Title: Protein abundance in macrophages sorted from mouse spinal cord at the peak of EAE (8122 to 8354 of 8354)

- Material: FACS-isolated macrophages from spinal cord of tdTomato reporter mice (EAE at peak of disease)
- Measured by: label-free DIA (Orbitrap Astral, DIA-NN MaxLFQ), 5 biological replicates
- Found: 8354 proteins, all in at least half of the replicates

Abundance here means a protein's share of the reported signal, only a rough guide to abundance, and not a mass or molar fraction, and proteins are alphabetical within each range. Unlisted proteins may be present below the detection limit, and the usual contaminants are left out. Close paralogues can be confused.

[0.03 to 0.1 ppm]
gene	accession	protein_name
Adat1	Q9JHI2	tRNA-specific adenosine deaminase 1
Amd2/Amd1	D3Z6H8	S-adenosylmethionine decarboxylase proenzyme 2
Aopep	Q8BXQ6	Aminopeptidase O
Asah2	Q9JHE3	Neutral ceramidase
Asap2	Q7SIG6	Arf-GAP with SH3 domain, ANK repeat and PH domain-containing protein 2
Atat1	Q8K341	Alpha-tubulin N-acetyltransferase 1
Atg4d	Q8BGV9	Cysteine protease ATG4D
Atn1	O35126	Atrophin-1
B3galnt2	Q8BG28	UDP-GalNAc:beta-1,3-N-acetylgalactosaminyltransferase 2
B9d2	Q3UK10	B9 domain-containing protein 2
Bag4	Q8CI61	BAG family molecular chaperone regulator 4
Bclaf3	A2AG58	BCLAF1 and THRAP3 family member 3
Bicral	Q8CHH5	BRD4-interacting chromatin-remodeling complex-associated protein-like
Birc3	O08863	Baculoviral IAP repeat-containing protein 3
C1s1	Q8CG14	Complement C1s-1 subcomponent
Ccdc71	Q8VEG0	Coiled-coil domain-containing protein 71
Cd209a	Q91ZX1	CD209 antigen-like protein A
Cd4	P06332	T-cell surface glycoprotein CD4
Cdk20	Q9JHU3	Cyclin-dependent kinase 20
Cenpb	P27790	Major centromere autoantigen B
Cep164	Q5DU05	Centrosomal protein of 164 kDa
Cep97	Q9CZ62	Centrosomal protein of 97 kDa
Cnksr3	Q8BMA3	Connector enhancer of kinase suppressor of ras 3
Crppa	Q5RJG7	D-ribitol-5-phosphate cytidylyltransferase
Ctnna3	Q65CL1	Catenin alpha-3
Cx3cl1	O35188	Fractalkine
Cyp2d11	P24457	Cytochrome P450 2D11
Dclk1	Q9JLM8	Serine/threonine-protein kinase DCLK1
Depdc7	Q91WS7	DEP domain-containing protein 7
Dusp7	Q91Z46	Dual specificity protein phosphatase 7
Ebi3	O35228	Interleukin-27 subunit beta
Efnb1	P52795	Ephrin-B1
Efr3b	Q6ZQ18	Protein EFR3 homolog B
Egr2	P08152	E3 SUMO-protein ligase EGR2
Ell2	Q3UKU1	RNA polymerase II elongation factor ELL2
Endov	Q8C9A2	Endonuclease V
Eola1	Q9D1F3	Protein EOLA1
Eurl	Q9D7G4	Protein EURL homolog
Gabrb3	P63080	Gamma-aminobutyric acid receptor subunit beta-3
Gcsh	Q91WK5	Glycine cleavage system H protein, mitochondrial
Gdap1	O88741	Ganglioside-induced differentiation-associated protein 1
Gemin8	Q8BHE1	Gem-associated protein 8
Ggt7	Q99JP7	Glutathione hydrolase 7
Gpatch4	Q3TFK5	G patch domain-containing protein 4
Htra1	Q9R118	Serine protease HTRA1
Ier2	P17950	Immediate early response gene 2 protein
Il6ra	P22272	Interleukin-6 receptor subunit alpha
Itga2	Q62469	Integrin alpha-2
Jrkl	B2RRL2	Jerky protein homolog-like
Katnbl1	Q9CWJ3	KATNB1-like protein 1
Kbtbd8	Q3UQV5	Kelch repeat and BTB domain-containing protein 8
Khdc4	Q3TCX3	KH homology domain-containing protein 4
Kif21a	Q9QXL2	Kinesin-like protein KIF21A
Klf4	Q60793	Krueppel-like factor 4
Klrk1	O54709	NKG2-D type II integral membrane protein
Lgi2	Q8K4Z0	Leucine-rich repeat LGI family member 2
Lrif1	Q8CDD9	Ligand-dependent nuclear receptor-interacting factor 1
Lrp12	Q8BUJ9	Low-density lipoprotein receptor-related protein 12
Lrrc8b	Q5DU41	Volume-regulated anion channel subunit LRRC8B
Lrrcc1	Q69ZB0	Leucine-rich repeat and coiled-coil domain-containing protein 1
Ly96	Q9JHF9	Lymphocyte antigen 96
Lysmd1	Q9D0E3	LysM and putative peptidoglycan-binding domain-containing protein 1
Lysmd3	Q99LE3	LysM and putative peptidoglycan-binding domain-containing protein 3
Maged1	Q9QYH6	Melanoma-associated antigen D1
Map2	P20357	Microtubule-associated protein 2
Mapt	P10637	Microtubule-associated protein tau
Mark4	Q8CIP4	MAP/microtubule affinity-regulating kinase 4
Mbd4	Q9Z2D7	Methyl-CpG-binding domain protein 4
Mbip	Q99LQ1	MAP3K12-binding inhibitory protein 1
Mcm9	Q2KHI9	DNA helicase MCM9
Megf8	P60882	Multiple epidermal growth factor-like domains protein 8
Melk	Q61846	Maternal embryonic leucine zipper kinase
Mfsd6	Q8CBH5	Major facilitator superfamily domain-containing protein 6
Mier2	Q3U3N0	Mesoderm induction early response protein 2
Mplkip	Q9D011	M-phase-specific PLK1-interacting protein
Mus81	Q91ZJ0	Structure-specific endonuclease subunit MUS81
Mynn	Q99MD8	Myoneurin
Naif1	Q6PFD7	Nuclear apoptosis-inducing factor 1
Noct	O35710	Nocturnin
Nsl1	Q8K305	Kinetochore-associated protein NSL1 homolog
Nudt15	Q8BG93	Nucleotide triphosphate diphosphatase NUDT15
Nudt22	Q9DD16	Uridine diphosphate glucose pyrophosphatase NUDT22
Nup42	Q8CIC2	Nucleoporin NUP42
Ogfod2	Q9CQ04	2-oxoglutarate and iron-dependent oxygenase domain-containing protein 2
Otud5	Q3U2S4	OTU domain-containing protein 5
P01843	P01843	Ig lambda-1 chain C region
Pagr1a	Q99L02	PAXIP1-associated glutamate-rich protein 1A
Pbx1	P41778	Pre-B-cell leukemia transcription factor 1
Pcgf6	Q99NA9	Polycomb group RING finger protein 6
Pcsk1n	Q9QXV0	ProSAAS
Peli2	Q8BST6	E3 ubiquitin-protein ligase pellino homolog 2
Per1	O35973	Period circadian protein homolog 1
Pex11a	Q9Z211	Peroxisomal membrane protein 11A
Pgk2	P09041	Phosphoglycerate kinase 2
Phf21a	Q6ZPK0	PHD finger protein 21A
Pja2	Q80U04	E3 ubiquitin-protein ligase Praja-2
Pkp4	Q68FH0	Plakophilin-4
Plekhb1	Q9QYE9	Pleckstrin homology domain-containing family B member 1
Plekhg5	Q66T02	Pleckstrin homology domain-containing family G member 5
Plpp2	Q9DAX2	Phospholipid phosphatase 2
Pmf1	Q9CPV5	Polyamine-modulated factor 1
Polr3g	Q6NXY9	DNA-directed RNA polymerase III subunit RPC7
Prelid3b	Q9CYY7	PRELI domain containing protein 3B
Prr3	Q811B5	Proline-rich protein 3
Prrc2b	Q7TPM1	Protein PRRC2B
Prxl2c	Q9D1A0	Peroxiredoxin-like 2C
Ptrh1	Q8BW00	Probable peptidyl-tRNA hydrolase
Q3TEI4	Q3TEI4	Uncharacterized protein C15orf39 homolog
R3hdm4	Q4VBF2	R3H domain-containing protein 4
Rad51ap1	Q8C551	RAD51-associated protein 1
Rad51d	O55230	DNA repair protein RAD51 homolog 4
Ralgps1	A2AR50	Ras-specific guanine nucleotide-releasing factor RalGPS1
Rasgrp1	Q9Z1S3	RAS guanyl-releasing protein 1
Rbm41	Q8JZV4	RNA-binding protein 41
Rhbdd3	Q8BP97	Rhomboid domain-containing protein 3
Rmi1	Q9D4G9	RecQ-mediated genome instability protein 1
Rsad1	Q5SUV1	Radical S-adenosyl methionine domain-containing protein 1, mitochondrial
Sesn1	P58006	Sestrin-1
Setd5	Q5XJV7	Histone-lysine N-methyltransferase SETD5
Sh3bp5l	Q99LH9	SH3 domain-binding protein 5-like
Shb	Q6PD21	SH2 domain-containing adapter protein B
Siva1	O54926	Apoptosis regulatory protein Siva
Skap1	Q3UUV5	Src kinase-associated phosphoprotein 1
Skil	Q60665	Ski-like protein
Slc25a38	Q91XD8	Mitochondrial glycine transporter
Slc35e2a	Q8C811	Solute carrier family 35 member E2A
Slc35f5	Q8R314	Solute carrier family 35 member F5
Slc39a9	Q8BFU1	Zinc transporter ZIP9
Slc4a8	Q8JZR6	Electroneutral sodium bicarbonate exchanger 1
Smim20	D3Z7Q2	Small integral membrane protein 20
Snapc4	Q8BP86	snRNA-activating protein complex subunit 4
Spred1	Q924S8	Sprouty-related, EVH1 domain-containing protein 1
Sprtn	G3X912	DNA-dependent metalloprotease SPRTN
St3gal5	O88829	Lactosylceramide alpha-2,3-sialyltransferase
Sv2c	Q69ZS6	Synaptic vesicle glycoprotein 2C
Syt11	Q9R0N3	Synaptotagmin-11
Tab3	Q571K4	TGF-beta-activated kinase 1 and MAP3K7-binding protein 3
Taf1b	P97358	TATA box-binding protein-associated factor RNA polymerase I subunit B
TCAIM	Q66JZ4	T-cell activation inhibitor, mitochondrial
Tm7sf2	Q71KT5	Delta(14)-sterol reductase TM7SF2
Tmc6	Q7TN60	Transmembrane channel-like protein 6
Tmc8	Q7TN58	Transmembrane channel-like protein 8
Tmem154	Q8C4Q9	Transmembrane protein 154
Tmem231	Q3U284	Transmembrane protein 231
Tmem237	Q3V0J1	Transmembrane protein 237
Tmem35a	Q9D328	Novel acetylcholine receptor chaperone
Tnfrsf1a	P25118	Tumor necrosis factor receptor superfamily member 1A
Tnfsf13b	Q9WU72	Tumor necrosis factor ligand superfamily member 13B
Tnks	Q6PFX9	Poly [ADP-ribose] polymerase tankyrase-1
Tnrc6c	Q3UHC0	Trinucleotide repeat-containing gene 6C protein
Trim37	Q6PCX9	E3 ubiquitin-protein ligase TRIM37
Trim39	Q9ESN2	E3 ubiquitin-protein ligase TRIM39
Trub2	Q91WG3	Pseudouridylate synthase TRUB2, mitochondrial
Usp20	Q8C6M1	Ubiquitin carboxyl-terminal hydrolase 20
Zbtb24	Q80X44	Zinc finger and BTB domain-containing protein 24
Zbtb45	Q52KG4	Zinc finger and BTB domain-containing protein 45
Zbtb5	Q7TQG0	Zinc finger and BTB domain-containing protein 5
Zdhhc12	Q8VC90	Palmitoyltransferase ZDHHC12
Znf260	Q62513	Zinc finger protein 260
Znf277	E9Q6D6	Zinc finger protein 277
Znf335	A2A5K6	Zinc finger protein 335
Znf513	Q6PD29	Zinc finger protein 513
Znf526	Q8BI66	Zinc finger protein 526
Zswim6	Q80TB7	Zinc finger SWIM domain-containing protein 6
Zzz3	Q6KAQ7	ZZ-type zinc finger-containing protein 3

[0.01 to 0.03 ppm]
gene_name	protein_id	protein
Akap12	Q9WTQ5	A-kinase anchor protein 12
Arv1	Q9D0U9	Protein ARV1
Bcl7a	Q9CXE2	B-cell CLL/lymphoma 7 protein family member A
Btbd10	Q80X66	BTB/POZ domain-containing protein 10
Cacnb2	Q8CC27	Voltage-dependent L-type calcium channel subunit beta-2
Ccdc82	Q6PG04	Coiled-coil domain-containing protein 82
Ccsap	Q8QZT2	Centriole, cilia and spindle-associated protein
Ccser2	Q3UHI0	Serine-rich coiled-coil domain-containing protein 2
Cep95	Q8BVV7	Centrosomal protein of 95 kDa
Clec2i	Q9WVF9	C-type lectin domain family 2 member I
Col15a1	O35206	Collagen alpha-1(XV) chain
Daam2	Q80U19	Disheveled-associated activator of morphogenesis 2
Ddx11	Q6AXC6	ATP-dependent DNA helicase DDX11
Dmtf1	Q8CE22	Cyclin-D-binding Myb-like transcription factor 1
Dyrk1b	Q9Z188	Dual specificity tyrosine-phosphorylation-regulated kinase 1B
E4f1	Q8CCE9	Transcription factor E4F1
Ehbp1	Q69ZW3	EH domain-binding protein 1
Eme1	Q8BJW7	Structure-specific endonuclease subunit EME1
Eme2	Q56A04	Structure-specific endonuclease subunit EME2
Fanca	Q9JL70	Fanconi anemia group A protein homolog
Fancb	Q5XJY6	Fanconi anemia group B protein homolog
Fancl	Q9CR14	E3 ubiquitin-protein ligase FANCL
Fbxo10	Q7TQF2	F-box only protein 10
Gimap3	Q99MI6	GTPase IMAP family member 3
Heg1	E9Q7X6	Protein HEG homolog 1
Hrh1	P70174	Histamine H1 receptor
Igf2bp3	Q9CPN8	Insulin-like growth factor 2 mRNA-binding protein 3
Il10ra	Q61727	Interleukin-10 receptor subunit alpha
Klhl17	Q6TDP3	Kelch-like protein 17
Klhl24	Q8BRG6	Kelch-like protein 24
Klhl26	Q8BGY4	Kelch-like protein 26
Lad1	P57016	Ladinin-1
Lcmt2	Q8BYR1	tRNA wybutosine-synthesizing protein 4
Lipt1	Q8VCM4	Lipoyl amidotransferase LIPT1, mitochondrial
Mab21L3	Q8CI17	Protein mab-21-like 3
Mcoln1	Q99J21	Mucolipin-1
Mrm3	Q5ND52	rRNA methyltransferase 3, mitochondrial
Otud1	Q9CUB6	OTU domain-containing protein 1
Pam	P97467	Peptidyl-glycine alpha-amidating monooxygenase
Pdik1l	Q8QZR7	Serine/threonine-protein kinase PDIK1L
Plekhg2	Q6KAU7	Pleckstrin homology domain-containing family G member 2
Pls1	Q3V0K9	Plastin-1
Ptov1	Q91VU8	Prostate tumor-overexpressed gene 1 protein homolog
Rab3b	Q9CZT8	Ras-related protein Rab-3B
Rad51b	O35719	DNA repair protein RAD51 homolog 2
Radx	Q8C779	RPA-related protein RADX
Rnf10	Q3UIW5	E3 ubiquitin-protein ligase RNF10
Rnf19b	A2A7Q9	E3 ubiquitin-protein ligase RNF19B
Rph3a	P47708	Rabphilin-3A
Slc35d1	A2AKQ0	Nucleotide sugar transporter SLC35D1
Slc8a2	Q8K596	Sodium/calcium exchanger 2
Smyd4	Q8BTK5	Protein-lysine N-methyltransferase SMYD4
Snx21	Q3UR97	Sorting nexin-21
Stk40	Q7TNL3	Serine/threonine-protein kinase 40
Swsap1	Q8VCI7	ATPase SWSAP1
Tnfaip1	O70479	BTB/POZ domain-containing adapter for CUL3-mediated RhoA degradation protein 2
Tp53	P02340	Cellular tumor antigen p53
Tug1	A0A6I8MX38	Taurine up-regulated 1 protein
Unkl	Q5FWH2	Putative E3 ubiquitin-protein ligase UNKL
Wsb1	O54927	WD repeat and SOCS box-containing protein 1
Znf703	P0CL69	Zinc finger protein 703

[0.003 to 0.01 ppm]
gene_name	accession	protein_name
Cep83	Q9D5R3	Centrosomal protein of 83 kDa
Fancg	Q9EQR6	Fanconi anemia group G protein homolog
Mmachc	Q9CZD0	Cyanocobalamin reductase / alkylcobalamin dealkylase
Mthfd2l	D3YZG8	Bifunctional methylenetetrahydrofolate dehydrogenase/cyclohydrolase 2, mitochondrial
Phtf1	Q9QZ09	Protein PHTF1
Rfesd	Q8K2P6	Rieske domain-containing protein
Trpv4	Q9EPK8	Transient receptor potential cation channel subfamily V member 4